Title: truD, tRNA pseudouridine synthase D, Escherichia coli

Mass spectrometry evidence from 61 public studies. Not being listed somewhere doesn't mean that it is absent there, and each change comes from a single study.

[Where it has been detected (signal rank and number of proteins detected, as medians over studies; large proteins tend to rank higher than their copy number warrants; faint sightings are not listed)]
- cultured cells (Escherichia coli with Escherichia virus T7): no. 840 of 2700 (1 study)
- cultured cells (Escherichia coli with Eggerthella lenta): no. 620 of 1300 (1 study)
- cultured cells: no. 790 of 1800 (53 studies, middle half 630 to 940)
- adhered cells: no. 590 of 950 (1 study)
- cultured cells (Escherichia coli with Piromyces finnis): no. 780 of 1600 (1 study)
- biofilm: no. 1000 of 2100 (2 studies, 970 to 1100)
- cultured cells (Escherichia coli with Escherichia phage hildybeyeler): no. 1300 of 2400 (1 study)
- biofilm (Proteus mirabilis with Escherichia coli): no. 2700 of 5300 (1 study)
- biofilm (Proteus mirabilis with Escherichia coli with Enterococcus faecalis): no. 3100 of 5700 (1 study)

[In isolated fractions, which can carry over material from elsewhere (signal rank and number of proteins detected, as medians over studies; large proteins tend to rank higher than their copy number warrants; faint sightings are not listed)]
- cultured cells, OOPS interphase: no. 250 of 1100 (1 study)
- cultured cells, soluble high molecular weight fraction: no. 510 of 1800 (1 study)

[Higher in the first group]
- 90 min outgrowth vs stationary phase (0 min), in Escherichia coli K-12 cells growing in LB: 2.3× (n=2)
- nitroxoline-resistant mutant M7 vs wild type, in Escherichia coli ATCC 25922 grown to early stationary phase in Mueller-Hinton broth: 1.6× (n=4)
- nitroxoline-resistant mutant M10 vs wild type, in Escherichia coli ATCC 25922 grown to early stationary phase in Mueller-Hinton broth: 2.6× (n=4)
- 5x rnpA49 amplification vs rnpA49 parent, both at 40 C, in Escherichia coli K-12 MG1655 cultures: 1.3× (n=2)
- EPEC-1 TirAA infection (2 h) vs uninfected, in human SNU-C5 colorectal cancer cells: 8.1× (n=2)

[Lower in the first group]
- RNase digestion vs no RNase, in OOPS interphase (protein-RNA adducts) from UV-cross-linked Escherichia coli cells: 1.7× (n=4)